## Cecal contents metabolites in conventionally colonized versus germ-free Swiss Webster mice

Germ-free male Swiss Webster mice raised in sterile isolators were compared with mice carrying a conventional gut microbiota, and small molecules in their cecal contents were matched against a library of authentic standards by reversed-phase LC-MS in negative ion mode. Germ-free animals lack all gut microbes, so differences point to molecules that the microbiota makes, consumes or modifies.

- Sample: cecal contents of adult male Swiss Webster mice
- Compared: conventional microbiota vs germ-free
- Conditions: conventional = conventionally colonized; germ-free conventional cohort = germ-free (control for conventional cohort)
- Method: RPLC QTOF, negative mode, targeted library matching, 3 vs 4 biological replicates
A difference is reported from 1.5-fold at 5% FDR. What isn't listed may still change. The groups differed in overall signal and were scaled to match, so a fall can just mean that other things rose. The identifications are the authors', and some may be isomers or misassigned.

Of 117 compounds compared, 47 were higher and 35 lower in “conventional” than in “germ-free conventional cohort”.

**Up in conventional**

| compound | fold | consistent replicates |
| --- | --- | --- |
| Chenodeoxycholic acid or Deoxycholic acid | 3400-fold | 3/3 |
| Cholic acid | 240-fold | 3/3 |
| 4-Hydroxyphenylacetic acid or Mandelic acid | 190-fold | 3/3 |
| 3-(3-Hydroxyphenyl)propionic acid | 150-fold | 3/3 |
| Pantothenic acid | 49-fold | 3/3 |
| Pentadecanoic acid | 46-fold | 3/3 |
| CAR 12:0 | 38-fold | 3/3 |
| Indolepropionic acid | 30-fold | 3/3 |
| Nicotinic acid or Picolinic acid | 28-fold | 3/3 |
| N-Acetylglutamic acid | 27-fold | 3/3 |
| Uracil | 21-fold | 3/3 |
| Glycochenodeoxycholic acid | 21-fold | 3/3 |
| N-Acetylmuramic acid | 13-fold | 3/3 |
| Citrulline | 11-fold | 3/3 |
| Gulonic acid gamma-lactone | 11-fold | 3/3 |
| O-Phosphoserine | 9.1-fold | 3/3 |
| Adenine | 8.9-fold | 3/3 |
| N-Amidinoaspartic acid | 8.5-fold | 3/3 |
| 2,6-Dihydroxybenzoic acid | 8.2-fold | 3/3 |
| 5-Aminopentanoic acid or Betaine | 7.8-fold | 3/3 |
| Hydroxyglutaric acid or Citramalic acid | 7.5-fold | 3/3 |
| Fructose 6-phosphate or Glucose 6-phosphate | 7.2-fold | 3/3 |
| Thymine | 6.8-fold | 3/3 |
| Malic acid | 6-fold | 3/3 |
| Benzyl alcohol | 5.7-fold | 3/3 |
| 2-Oxoglutaric acid | 5.5-fold | 3/3 |
| Hydroxyadipic acid or 3-Hydroxy-3-methylglutaric acid | 5-fold | 3/3 |
| Aminoisobutyric acid or 2-Aminobutyric acid or 3-Aminoisobutyric acid or Dimethylglycine | 4.9-fold | 3/3 |
| 3-(4-Hydroxyphenyl)pyruvic acid | 4.7-fold | 3/3 |
| Xanthine | 4.4-fold | 3/3 |
| Xanthurenic acid | 4.4-fold | 3/3 |
| 2-Hydroxybutyric acid or 3-Hydroxybutyric acid or 3-Hydroxyisobutyric acid | 4-fold | 3/3 |
| Ribose 5-phosphate | 4-fold | 3/3 |
| N-Formylmethionine | 2.9-fold | 3/3 |
| 6-Hydroxynicotinic acid | 2.5-fold | 3/3 |
| 2,4-Dihydroxybutanoic acid | 2.4-fold | 3/3 |
| Aspartic acid | 2.3-fold | 3/3 |
| Fumaric acid or Maleic acid | 2.3-fold | 3/3 |
| Ornithine | 2.3-fold | 3/3 |
| 3-Phenyllactic acid | 2.2-fold | 3/3 |
| 4-Pyridoxic acid | 2.2-fold | 3/3 |
| Glutamic acid | 2.1-fold | 3/3 |
| Deoxyuridine | 2-fold | 3/3 |
| Lactic acid | 1.8-fold | 3/3 |
| 4-Aminobutyric acid | 1.5-fold | 3/3 |
| Phosphonoacetic acid | 1.5-fold | 3/3 |

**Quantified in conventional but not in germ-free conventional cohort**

| molecule | replicates detected |
| --- | --- |
| 3-Hydroxyindole | 3/3 |

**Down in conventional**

| name | fold | consistent replicates |
| --- | --- | --- |
| Taurocholic acid | 190-fold | 3/3 |
| Maltotriose or Raffinose | 160-fold | 3/3 |
| Galactaric acid or Saccharic acid | 83-fold | 3/3 |
| Retinoic acid | 81-fold | 3/3 |
| Tauroursodeoxycholic acid | 74-fold | 3/3 |
| Allantoin | 60-fold | 3/3 |
| Gluconic acid | 51-fold | 3/3 |
| Galactitol or Mannitol | 40-fold | 3/3 |
| Arabitol or Xylitol | 20-fold | 3/3 |
| Isethionic acid | 17-fold | 3/3 |
| Aconitic acid | 12-fold | 3/3 |
| Glycerophosphocholine | 11-fold | 3/3 |
| Creatinine | 10-fold | 3/3 |
| N-Acetylmethionine | 6.8-fold | 3/3 |
| Quinic acid | 6.4-fold | 3/3 |
| Guanosine | 6.2-fold | 3/3 |
| Pentose | 6.1-fold | 3/3 |
| Arabinose | 5.9-fold | 3/3 |
| Citric acid or Isocitric acid | 5.4-fold | 3/3 |
| 3-Ureidopropionic acid or Asparagine or Glycyl-glycine | 4.5-fold | 3/3 |
| Malonic acid | 4.4-fold | 3/3 |
| Glucuronic acid | 4.1-fold | 3/3 |
| N-Acetylneuraminic acid | 4-fold | 3/3 |
| Taurochenodeoxycholic acid | 3.6-fold | 3/3 |
| 4-Hydroxyproline or 5-Aminolevulinic acid | 2.9-fold | 3/3 |
| Palmitic acid | 2.8-fold | 3/3 |
| Allothreonine or Homoserine | 2.8-fold | 3/3 |
| Petroselinic acid | 2.7-fold | 3/3 |
| Glutamine | 2.6-fold | 3/3 |
| 3-Sulfinoalanine | 2.4-fold | 3/3 |
| Tryptophan | 2.4-fold | 3/3 |
| Linoleic acid | 2.3-fold | 3/3 |
| Uridine | 2.2-fold | 3/3 |
| Serine | 2.1-fold | 3/3 |
| Glycerol 2-phosphate | 2-fold | 3/3 |

The largest shifts involve bile acids: unconjugated cholic acid and a chenodeoxycholic or deoxycholic acid peak rise sharply, while taurine-conjugated forms such as taurocholic and tauroursodeoxycholic acid fall, consistent with bacterial deconjugation and 7α-dehydroxylation. The bacterial tryptophan product indolepropionic acid also rises, and dietary sugars and polyols such as raffinose or maltotriose, mannitol or galactitol, and arabitol or xylitol fall, as expected when microbes ferment them. Several names are unresolved isomers that co-elute at the same mass.